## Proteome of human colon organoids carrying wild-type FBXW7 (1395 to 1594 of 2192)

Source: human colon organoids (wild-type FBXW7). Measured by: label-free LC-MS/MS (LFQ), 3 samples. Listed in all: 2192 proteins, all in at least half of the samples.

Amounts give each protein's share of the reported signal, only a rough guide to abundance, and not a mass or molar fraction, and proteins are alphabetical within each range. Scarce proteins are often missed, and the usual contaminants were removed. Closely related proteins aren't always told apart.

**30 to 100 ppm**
- ACAD9 Complex I assembly factor ACAD9, mitochondrial [Q9H845]
- ACOX1 Peroxisomal acyl-coenzyme A oxidase 1 [Q15067]
- ACSF2 Medium-chain acyl-CoA ligase ACSF2, mitochondrial [Q96CM8]
- ADSS2 Adenylosuccinate synthetase isozyme 2 [P30520]
- AFDN Afadin [P55196]
- AGFG1 Arf-GAP domain and FG repeat-containing protein 1 [P52594]
- AGPS Alkyldihydroxyacetonephosphate synthase, peroxisomal [O00116]
- ALCAM CD166 antigen [Q13740]
- AP1M2 AP-1 complex subunit mu-2 [Q9Y6Q5]
- APEH Acylamino-acid-releasing enzyme [P13798]
- ARFIP1 Arfaptin-1 [P53367]
- ARHGEF16 Rho guanine nucleotide exchange factor 16 [Q5VV41]
- ARL6IP5 PRA1 family protein 3 [O75915]
- ARMC1 Armadillo repeat-containing protein 1 [Q9NVT9]
- ATP6V1H V-type proton ATPase subunit H [Q9UI12]
- ATXN10 Ataxin-10 [Q9UBB4]
- BCL2L1 Bcl-2-like protein 1 [Q07817]
- CALB2 Calretinin [P22676]
- CARM1 Histone-arginine methyltransferase CARM1 [Q86X55]
- CARS1 Cysteine--tRNA ligase, cytoplasmic [P49589]
- CD151 CD151 antigen [P48509]
- CDC42BPB Serine/threonine-protein kinase MRCK beta [Q9Y5S2]
- CDC5L Cell division cycle 5-like protein [Q99459]
- CDK11B/CDK11A Cyclin-dependent kinase 11B [P21127]
- CEBPZ CCAAT/enhancer-binding protein zeta [Q03701]
- CFDP1 Craniofacial development protein 1 [Q9UEE9]
- CHMP4A Charged multivesicular body protein 4a [Q9BY43]
- CLIC5 Chloride intracellular channel protein 5 [Q9NZA1]
- CNP 2',3'-cyclic-nucleotide 3'-phosphodiesterase [P09543]
- COPS5 COP9 signalosome complex subunit 5 [Q92905]
- COX5A Cytochrome c oxidase subunit 5A, mitochondrial [P20674]
- CPVL Probable serine carboxypeptidase CPVL [Q9H3G5]
- CRKL Crk-like protein [P46109]
- CRYL1 Lambda-crystallin homolog [Q9Y2S2]
- CTPS1 CTP synthase 1 [P17812]
- CYFIP1 Cytoplasmic FMR1-interacting protein 1 [Q7L576]
- DCPS m7GpppX diphosphatase [Q96C86]
- DDI2 Protein DDI1 homolog 2 [Q5TDH0]
- DDX39A ATP-dependent RNA helicase DDX39A [O00148]
- DDX42 ATP-dependent RNA helicase DDX42 [Q86XP3]
- DNAJA1 DnaJ homolog subfamily A member 1 [P31689]
- DPP7 Dipeptidyl peptidase 2 [Q9UHL4]
- DUSP3 Dual specificity protein phosphatase 3 [P51452]
- EIF2A Eukaryotic translation initiation factor 2A [Q9BY44]
- EIF2AK2 Interferon-induced, double-stranded RNA-activated protein kinase [P19525]
- EPHX1 Epoxide hydrolase 1 [P07099]
- ESRP1 Epithelial splicing regulatory protein 1 [Q6NXG1]
- ESYT1 Extended synaptotagmin-1 [Q9BSJ8]
- FAHD1 Oxaloacetate tautomerase FAHD1, mitochondrial [Q6P587]
- FAM98B Protein FAM98B [Q52LJ0]
- FIP1L1 Pre-mRNA 3'-end-processing factor FIP1 [Q6UN15]
- GALK1 Galactokinase [P51570]
- GCSH Glycine cleavage system H protein, mitochondrial [P23434]
- GIT1 ARF GTPase-activating protein GIT1 [Q9Y2X7]
- GNPDA1 Glucosamine-6-phosphate deaminase 1 [P46926]
- GOLPH3 Golgi phosphoprotein 3 [Q9H4A6]
- GPD2 Glycerol-3-phosphate dehydrogenase, mitochondrial [P43304]
- GSTM4/GSTM1 Glutathione S-transferase Mu 4 [Q03013]
- HARS1 Histidine--tRNA ligase, cytoplasmic [P12081]
- HID1 Protein HID1 [Q8IV36]
- HK2 Hexokinase-2 [P52789]
- HMBS Porphobilinogen deaminase [P08397]
- HMGCS1 Hydroxymethylglutaryl-CoA synthase, cytoplasmic [Q01581]
- HNRNPLL Heterogeneous nuclear ribonucleoprotein L-like [Q8WVV9]
- HSPA4L Heat shock 70 kDa protein 4L [O95757]
- HTRA1 Serine protease HTRA1 [Q92743]
- IARS2 Isoleucine--tRNA ligase, mitochondrial [Q9NSE4]
- IDH3B Isocitrate dehydrogenase [NAD] subunit beta, mitochondrial [O43837]
- IPO9 Importin-9 [Q96P70]
- IRF2BP2 Interferon regulatory factor 2-binding protein 2 [Q7Z5L9]
- ITGA3 Integrin alpha-3 [P26006]
- ITPR3 Inositol 1,4,5-trisphosphate-gated calcium channel ITPR3 [Q14573]
- KLC4 Kinesin light chain 4 [Q9NSK0]
- KPNA3 Importin subunit alpha-4 [O00505]
- KTN1 Kinectin [Q86UP2]
- LSM4 U6 snRNA-associated Sm-like protein LSm4 [Q9Y4Z0]
- LSM7 U6 snRNA-associated Sm-like protein LSm7 [Q9UK45]
- LYPLA2 Acyl-protein thioesterase 2 [O95372]
- MAP2K1 Dual specificity mitogen-activated protein kinase kinase 1 [Q02750]
- MCM5 DNA replication licensing factor MCM5 [P33992]
- MMS19 MMS19 nucleotide excision repair protein homolog [Q96T76]
- MTDH Protein LYRIC [Q86UE4]
- MTPN Myotrophin [P58546]
- MTREX Exosome RNA helicase MTR4 [P42285]
- MVK Mevalonate kinase [Q03426]
- MYG1 MYG1 exonuclease [Q9HB07]
- MYO18A Unconventional myosin-XVIIIa [Q92614]
- MYO1B Unconventional myosin-Ib [O43795]
- MYO7B Unconventional myosin-VIIb [Q6PIF6]
- NAA50 N-alpha-acetyltransferase 50 [Q9GZZ1]
- NAGA Alpha-N-acetylgalactosaminidase [P17050]
- NAGK N-acetyl-D-glucosamine kinase [Q9UJ70]
- NCKAP1 Nck-associated protein 1 [Q9Y2A7]
- NDUFV2 NADH dehydrogenase [ubiquinone] flavoprotein 2, mitochondrial [P19404]
- NHP2 H/ACA ribonucleoprotein complex subunit 2 [Q9NX24]
- NIPSNAP2 Protein NipSnap homolog 2 [O75323]
- NPLOC4 Nuclear protein localization protein 4 homolog [Q8TAT6]
- NUBP2 Cytosolic Fe-S cluster assembly factor NUBP2 [Q9Y5Y2]
- NUP107 Nuclear pore complex protein Nup107 [P57740]
- NUP133 Nuclear pore complex protein Nup133 [Q8WUM0]
- NUP35 Nucleoporin NUP35 [Q8NFH5]
- NUP98 Nuclear pore complex protein Nup98-Nup96 [P52948]
- OGA Protein O-GlcNAcase [O60502]
- OSBPL3 Oxysterol-binding protein-related protein 3 [Q9H4L5]
- OXR1 Oxidation resistance protein 1 [Q8N573]
- PAK1 Serine/threonine-protein kinase PAK 1 [Q13153]
- PAPSS1 Bifunctional 3'-phosphoadenosine 5'-phosphosulfate synthase 1 [O43252]
- PDHB Pyruvate dehydrogenase E1 component subunit beta, mitochondrial [P11177]
- PDHX Pyruvate dehydrogenase protein X component, mitochondrial [O00330]
- PEF1 Peflin [Q9UBV8]
- PELP1 Proline-, glutamic acid- and leucine-rich protein 1 [Q8IZL8]
- PI4KA Phosphatidylinositol 4-kinase alpha [P42356]
- PICALM Phosphatidylinositol-binding clathrin assembly protein [Q13492]
- PML Protein PML [H3BT57]
- POLR1C DNA-directed RNA polymerases I and III subunit RPAC1 [O15160]
- PPCS Phosphopantothenate--cysteine ligase [Q9HAB8]
- PPID Peptidyl-prolyl cis-trans isomerase D [Q08752]
- PPME1 Protein phosphatase methylesterase 1 [Q9Y570]
- PPP1R2/PPP1R2B Protein phosphatase inhibitor 2 [P41236]
- PPP5C Serine/threonine-protein phosphatase 5 [P53041]
- PRKAA1 5'-AMP-activated protein kinase catalytic subunit alpha-1 [Q13131]
- PROM1 Prominin-1 [O43490]
- PRPF31 U4/U6 small nuclear ribonucleoprotein Prp31 [Q8WWY3]
- PRPF4 U4/U6 small nuclear ribonucleoprotein Prp4 [O43172]
- PRPF6 Pre-mRNA-processing factor 6 [O94906]
- PRPS1 Ribose-phosphate pyrophosphokinase 1 [P60891]
- PRXL2B Prostamide/prostaglandin F synthase [Q8TBF2]
- PSAT1 Phosphoserine aminotransferase [Q9Y617]
- PSMD5 26S proteasome non-ATPase regulatory subunit 5 [Q16401]
- PSMD9 26S proteasome non-ATPase regulatory subunit 9 [O00233]
- PSME3 Proteasome activator complex subunit 3 [P61289]
- PSMG1 Proteasome assembly chaperone 1 [O95456]
- PTK2 Focal adhesion kinase 1 [Q05397]
- PURA Transcriptional activator protein Pur-alpha [Q00577]
- PXN Paxillin [P49023]
- PYCR1 Pyrroline-5-carboxylate reductase 1, mitochondrial [P32322]
- QDPR Dihydropteridine reductase [P09417]
- QPRT Nicotinate-nucleotide pyrophosphorylase [carboxylating] [Q15274]
- RAB21 Ras-related protein Rab-21 [Q9UL25]
- RABGAP1 Rab GTPase-activating protein 1 [Q9Y3P9]
- RAE1 mRNA export factor RAE1 [P78406]
- RBM10 RNA-binding protein 10 [P98175]
- RBM3 RNA-binding protein 3 [P98179]
- RBM4/RBM4B RNA-binding protein 4 [Q9BWF3]
- RBM47 RNA-binding protein 47 [A0AV96]
- REEP6 Receptor expression-enhancing protein 6 [Q96HR9]
- RO60 RNA-binding protein RO60 [P10155]
- RPL24 Large ribosomal subunit protein eL24 [P83731]
- RPN2 Dolichyl-diphosphooligosaccharide--protein glycosyltransferase subunit 2 [P04844]
- RPRD1B Regulation of nuclear pre-mRNA domain-containing protein 1B [Q9NQG5]
- RSL1D1 Ribosomal L1 domain-containing protein 1 [O76021]
- SCFD1 Sec1 family domain-containing protein 1 [Q8WVM8]
- SFXN1 Sideroflexin-1 [Q9H9B4]
- SH3BGRL2 SH3 domain-binding glutamic acid-rich-like protein 2 [Q9UJC5]
- SMARCE1 SWI/SNF-related matrix-associated actin-dependent regulator of chromatin subfamily E member 1 [Q969G3]
- SNW1 SNW domain-containing protein 1 [Q13573]
- SNX1 Sorting nexin-1 [Q13596]
- SNX9 Sorting nexin-9 [Q9Y5X1]
- SOD2 Superoxide dismutase [Mn], mitochondrial [P04179]
- SPAG9 C-Jun-amino-terminal kinase-interacting protein 4 [O60271]
- SPATS2L SPATS2-like protein [Q9NUQ6]
- SRP54 Signal recognition particle subunit SRP54 [P61011]
- SRP68 Signal recognition particle subunit SRP68 [Q9UHB9]
- SRSF11 Serine/arginine-rich splicing factor 11 [Q05519]
- SSH3 Protein phosphatase Slingshot homolog 3 [Q8TE77]
- STAU1 Double-stranded RNA-binding protein Staufen homolog 1 [O95793]
- STRN Striatin [O43815]
- STX7 Syntaxin-7 [O15400]
- STXBP2 Syntaxin-binding protein 2 [Q15833]
- SUCLA2 Succinate--CoA ligase [ADP-forming] subunit beta, mitochondrial [Q9P2R7]
- SUMF2 Inactive C-alpha-formylglycine-generating enzyme 2 [Q8NBJ7]
- SYAP1 Synapse-associated protein 1 [Q96A49]
- SYPL1 Synaptophysin like 1 [C9JYN0]
- TCERG1 Transcription elongation regulator 1 [O14776]
- THOP1 Thimet oligopeptidase [P52888]
- TIMM8A Mitochondrial import inner membrane translocase subunit Tim8 A [O60220]
- TJP1 Tight junction protein 1 [Q07157]
- TJP3 Tight junction protein ZO-3 [O95049]
- TMED2 Transmembrane emp24 domain-containing protein 2 [Q15363]
- TMED7 Transmembrane emp24 domain-containing protein 7 [Q9Y3B3]
- TMX1 Thioredoxin-related transmembrane protein 1 [Q9H3N1]
- TOMM70 Mitochondrial import receptor subunit TOM70 [O94826]
- TP53BP1 TP53-binding protein 1 [Q12888]
- TPPP3 Tubulin polymerization-promoting protein family member 3 [Q9BW30]
- TRA2A Transformer-2 protein homolog alpha [Q13595]
- TRIP12 E3 ubiquitin-protein ligase TRIP12 [Q14669]
- TUBB2A Tubulin beta-2A chain [Q13885]
- TXNDC12 Thioredoxin domain-containing protein 12 [O95881]
- UACA Uveal autoantigen with coiled-coil domains and ankyrin repeats [Q9BZF9]
- UBAP2L Ubiquitin-associated protein 2-like [Q14157]
- UFL1 E3 UFM1-protein ligase 1 [O94874]
- UPF1 Regulator of nonsense transcripts 1 [Q92900]
- USP9X Ubiquitin carboxyl-terminal hydrolase 9X [Q93008]
- VAC14 Protein VAC14 homolog [Q08AM6]
- VAV2 Guanine nucleotide exchange factor VAV2 [P52735]
- WASF2 Actin-binding protein WASF2 [Q9Y6W5]
- WDR12 Ribosome biogenesis protein WDR12 [Q9GZL7]
- WDR18 WD repeat-containing protein 18 [Q9BV38]
- ZC3H18 Zinc finger CCCH domain-containing protein 18 [Q86VM9]
- ZW10 Centromere/kinetochore protein zw10 homolog [O43264]